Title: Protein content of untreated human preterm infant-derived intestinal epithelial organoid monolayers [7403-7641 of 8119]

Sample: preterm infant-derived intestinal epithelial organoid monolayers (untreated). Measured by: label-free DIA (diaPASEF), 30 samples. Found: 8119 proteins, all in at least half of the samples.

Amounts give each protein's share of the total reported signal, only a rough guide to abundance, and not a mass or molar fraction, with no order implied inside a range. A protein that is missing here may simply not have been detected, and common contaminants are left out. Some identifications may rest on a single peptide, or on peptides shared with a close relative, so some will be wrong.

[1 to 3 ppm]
gene_name,name
ABCB4,Phosphatidylcholine translocator ABCB4
ABCC5,ATP-binding cassette sub-family C member 5
ABHD2,Monoacylglycerol lipase ABHD2
ABRAXAS1,BRCA1-A complex subunit Abraxas 1
ACVR1,Activin receptor type-1
ADA,Adenosine deaminase
ADAT2,tRNA-specific adenosine deaminase 2
AK7,Adenylate kinase 7
AMBRA1,Activating molecule in BECN1-regulated autophagy protein 1
AMN1,Protein AMN1 homolog
ANAPC10,Anaphase-promoting complex subunit 10
ANO8,Anoctamin-8
ARL4A,ADP-ribosylation factor-like protein 4A
ASB3,Ankyrin repeat and SOCS box protein 3
ASTE1,Single-strand DNA endonuclease ASTE1
ASXL2,Putative Polycomb group protein ASXL2
ATP23,Mitochondrial inner membrane protease ATP23 homolog
ATP2A1,Sarcoplasmic/endoplasmic reticulum calcium ATPase 1
ATP7B,Copper-transporting ATPase 2
AXL,Tyrosine-protein kinase receptor UFO
BAHD1,Bromo adjacent homology domain-containing 1 protein
BANP,Protein BANP
BAP1,Ubiquitin carboxyl-terminal hydrolase BAP1
BCLAF3,BCLAF1 and THRAP3 family member 3
BMP8A/BMP8B,Bone morphogenetic protein 8A
BMPR1A,Bone morphogenetic protein receptor type-1A
BNIP5,Protein BNIP5
BRMS1L,Breast cancer metastasis-suppressor 1-like protein
BRWD1,Bromodomain and WD repeat-containing protein 1
C2orf49,Ashwin
CA1,Carbonic anhydrase 1
CARD11,Caspase recruitment domain-containing protein 11
CASP5,Caspase-5
CCNL2,Cyclin-L2
CCSER2,Serine-rich coiled-coil domain-containing protein 2
CDYL2,Chromodomain Y-like protein 2
CEP120,Centrosomal protein of 120 kDa
CFLAR,CASP8 and FADD-like apoptosis regulator
CILK1,Serine/threonine-protein kinase ICK
CLCN6,H(+)/Cl(-) exchange transporter 6
CMTM8,CKLF-like MARVEL transmembrane domain-containing protein 8
CNNM2,Metal transporter CNNM2
CNOT6,CCR4-NOT transcription complex subunit 6
CNTROB,Centrobin
CYP1A1,Cytochrome P450 1A1
CYP4V2,Cytochrome P450 4V2
CYSRT1,Cysteine-rich tail protein 1
DDX59,Probable ATP-dependent RNA helicase DDX59
DGCR2,Integral membrane protein DGCR2/IDD
DPH1,2-(3-amino-3-carboxypropyl)histidine synthase subunit 1
DPY19L3,Protein C-mannosyl-transferase DPY19L3
DYNC2I1,Cytoplasmic dynein 2 intermediate chain 1
E2F4,Transcription factor E2F4
EGLN3,Prolyl hydroxylase EGLN3
ELL,RNA polymerase II elongation factor ELL
EPN3,Epsin-3
ESF1,ESF1 homolog
ESS2,Splicing factor ESS-2 homolog
ETV3,ETS translocation variant 3
FADS3,Fatty acid desaturase 3
FAM118A,Protein FAM118A
FAM177B,Protein FAM177B
FAM219B,Protein FAM219B
FBXW2,F-box/WD repeat-containing protein 2
FKRP,Ribitol 5-phosphate transferase FKRP
FPGS,"Folylpolyglutamate synthase, mitochondrial"
GEMIN6,Gem-associated protein 6
GK2,Glycerol kinase 2
GPN3,GPN-loop GTPase 3
GPR35,G-protein coupled receptor 35
GSE1,Genetic suppressor element 1
GTF2IRD1,General transcription factor II-I repeat domain-containing protein 1
HAUS3,HAUS augmin-like complex subunit 3
HAUS8,HAUS augmin-like complex subunit 8
HDAC8,Histone deacetylase 8
HERPUD2,Homocysteine-responsive endoplasmic reticulum-resident ubiquitin-like domain member 2 protein
HOMER1,Homer protein homolog 1
HSPA12A,Heat shock 70 kDa protein 12A
IGLL5,Immunoglobulin lambda-like polypeptide 5
IL13RA1,Interleukin-13 receptor subunit alpha-1
IL22RA1,Interleukin-22 receptor subunit alpha-1
IL6ST,Interleukin-6 receptor subunit beta
ILRUN,Protein ILRUN
IMMP2L,Mitochondrial inner membrane protease subunit 2
IMPDH1,Inosine-5'-monophosphate dehydrogenase 1
INO80B,INO80 complex subunit B
INSIG1,Insulin-induced gene 1 protein
IRF1,Interferon regulatory factor 1
ITFG2,KICSTOR complex protein ITFG2
JAG2,Protein jagged-2
KAT5,Histone acetyltransferase KAT5
KDM2B,Lysine-specific demethylase 2B
KHDC4,KH homology domain-containing protein 4
KIAA0040,Uncharacterized protein KIAA0040
KIF20B,Kinesin-like protein KIF20B
KLHDC2,Kelch domain-containing protein 2
KLHL25,Kelch-like protein 25
KMT2B,Histone-lysine N-methyltransferase 2B
KNOP1,Lysine-rich nucleolar protein 1
KPTN,KICSTOR complex protein kaptin
LANCL3,LanC-like protein 3
LRRC14,Leucine-rich repeat-containing protein 14
LRRC28,Leucine-rich repeat-containing protein 28
LYST,Lysosomal-trafficking regulator
LZTS2,Leucine zipper putative tumor suppressor 2
MAP2K5,Dual specificity mitogen-activated protein kinase kinase 5
MAP3K5,Mitogen-activated protein kinase kinase kinase 5
MAPK6,Mitogen-activated protein kinase 6
MDC1,Mediator of DNA damage checkpoint protein 1
MED7,Mediator of RNA polymerase II transcription subunit 7
MEF2A,Myocyte-specific enhancer factor 2A
MEGF9,Multiple epidermal growth factor-like domains protein 9
METTL2B,tRNA N(3)-cytidine methyltransferase METTL2B
MIF4GD,MIF4G domain-containing protein
MLH1,DNA mismatch repair protein Mlh1
MLPH,Melanophilin
MPV17L2,Mpv17-like protein 2
MRM2,"rRNA methyltransferase 2, mitochondrial"
MSANTD2,Myb/SANT-like DNA-binding domain-containing protein 2
MT1X,Metallothionein-1X
MTERF1,"Transcription termination factor 1, mitochondrial"
MTERF4,"Transcription termination factor 4, mitochondrial"
MTRR,Methionine synthase reductase
MYO7A,Unconventional myosin-VIIa
MYO9A,Unconventional myosin-IXa
NAT2,Arylamine N-acetyltransferase 2
NCDN,Neurochondrin
NCOA3,Nuclear receptor coactivator 3
NCR3LG1,Natural cytotoxicity triggering receptor 3 ligand 1
NDRG2,Protein NDRG2
NDST2,Bifunctional heparan sulfate N-deacetylase/N-sulfotransferase 2
NECTIN3,Nectin-3
NELL1,Protein kinase C-binding protein NELL1
NEPRO,Nucleolus and neural progenitor protein
NFAT5,Nuclear factor of activated T-cells 5
NHS,Actin remodeling regulator NHS
NSMCE3,Non-structural maintenance of chromosomes element 3 homolog
NUS1,Dehydrodolichyl diphosphate synthase complex subunit NUS1
NXT2,NTF2-related export protein 2
ORMDL1,ORM1-like protein 1
OSBPL5,Oxysterol-binding protein-related protein 5
PABIR1,PPP2R1A-PPP2R2A-interacting phosphatase regulator 1
PCSK7,Proprotein convertase subtilisin/kexin type 7
PDCD7,Programmed cell death protein 7
PGGHG,Protein-glucosylgalactosylhydroxylysine glucosidase
PHC3,Polyhomeotic-like protein 3
PHF20L1,PHD finger protein 20-like protein 1
PHYHD1,Phytanoyl-CoA dioxygenase domain-containing protein 1
PHYHIPL,Phytanoyl-CoA hydroxylase-interacting protein-like
PIGA,Phosphatidylinositol N-acetylglucosaminyltransferase subunit A
PKP1,Plakophilin-1
PLA2G12A,Group XIIA secretory phospholipase A2
PLB1,"Phospholipase B1, membrane-associated"
PLEKHA8,Pleckstrin homology domain-containing family A member 8
PLEKHG2,Pleckstrin homology domain-containing family G member 2
PMF1,Polyamine-modulated factor 1
POC1B,POC1 centriolar protein homolog B
POLR2D,DNA-directed RNA polymerase II subunit RPB4
POTEKP,Putative beta-actin-like protein 3
PPDPF,Pancreatic progenitor cell differentiation and proliferation factor
PRCP,Lysosomal Pro-X carboxypeptidase
PRICKLE3,Prickle planar cell polarity protein 3
PRKCB,Protein kinase C beta type
PSMG4,Proteasome assembly chaperone 4
PTCD1,"Pentatricopeptide repeat-containing protein 1, mitochondrial"
PXYLP1,2-phosphoxylose phosphatase 1
RAB28,Ras-related protein Rab-28
RAB31,Ras-related protein Rab-31
RAB40C,Ras-related protein Rab-40C
RAP2A,Ras-related protein Rap-2a
RDH5,Retinol dehydrogenase 5
RIF1,Telomere-associated protein RIF1
RNF34,E3 ubiquitin-protein ligase RNF34
RPS4Y2,"Small ribosomal subunit protein eS4, Y isoform 2"
RTF2,Replication termination factor 2
RTN4R,Reticulon-4 receptor
SAMD12,Sterile alpha motif domain-containing protein 12
SENP2,Sentrin-specific protease 2
SEPTIN6,Septin-6
SERPINA3,Alpha-1-antichymotrypsin
SHKBP1,SH3KBP1-binding protein 1
SIK2,Serine/threonine-protein kinase SIK2
SINHCAF,SIN3-HDAC complex-associated factor
SLC10A7,Sodium/bile acid cotransporter 7
SLC1A4,Neutral amino acid transporter A
SLC26A1,Sulfate anion transporter 1
SLC5A6,Sodium-dependent multivitamin transporter
SLCO2A1,Solute carrier organic anion transporter family member 2A1
SMARCAD1,SWI/SNF-related matrix-associated actin-dependent regulator of chromatin subfamily A containing DEAD/H box 1
SOAT1,Sterol O-acyltransferase 1
SOX13,Transcription factor SOX-13
SP2,Transcription factor Sp2
SPART,Spartin
SPICE1,Spindle and centriole-associated protein 1
SPIRE1,Protein spire homolog 1
SPRYD3,SPRY domain-containing protein 3
SPTB,"Spectrin beta chain, erythrocytic"
SRSF8,Serine/arginine-rich splicing factor 8
ST3GAL2,"CMP-N-acetylneuraminate-beta-galactosamide-alpha-2,3-sialyltransferase 2"
STEAP1B,STEAP family member 1B
STEAP3,Metalloreductase STEAP3
STRADA,STE20-related kinase adapter protein alpha
SUPT3H,Transcription initiation protein SPT3 homolog
SVIP,Small VCP/p97-interacting protein
TADA1,Transcriptional adapter 1
TAF3,Transcription initiation factor TFIID subunit 3
TBC1D14,TBC1 domain family member 14
TBC1D30,TBC1 domain family member 30
TFDP1,Transcription factor Dp-1
THBS2,Thrombospondin-2
TICAM1,TIR domain-containing adapter molecule 1
TLDC2,TLD domain-containing protein 2
TMBIM4,Protein lifeguard 4
TMED6,Transmembrane emp24 domain-containing protein 6
TMEM154,Transmembrane protein 154
TMEM175,Endosomal/lysosomal proton channel TMEM175
TMEM37,Voltage-dependent calcium channel gamma-like subunit
TMEM50A,Transmembrane protein 50A
TNFAIP1,BTB/POZ domain-containing adapter for CUL3-mediated RhoA degradation protein 2
TRABD2A,Metalloprotease TIKI1
TREX1,Three-prime repair exonuclease 1
TRPM7,Transient receptor potential cation channel subfamily M member 7
TSPAN7,Tetraspanin-7
TTF2,Transcription termination factor 2
TTPAL,Alpha-tocopherol transfer protein-like
UBASH3B,Ubiquitin-associated and SH3 domain-containing protein B
UBN1,Ubinuclein-1
UNC5B,Netrin receptor UNC5B
UNC93A,Protein unc-93 homolog A
USF1,Upstream stimulatory factor 1
USP22,Ubiquitin carboxyl-terminal hydrolase 22
USP42,Ubiquitin carboxyl-terminal hydrolase 42
WDTC1,WD and tetratricopeptide repeats protein 1
YEATS2,YEATS domain-containing protein 2
ZBED1,E3 SUMO-protein ligase ZBED1
ZBTB4,Zinc finger and BTB domain-containing protein 4
ZDHHC24,Probable palmitoyltransferase ZDHHC24
ZFP62,Zinc finger protein 62 homolog
ZHX3,Zinc fingers and homeoboxes protein 3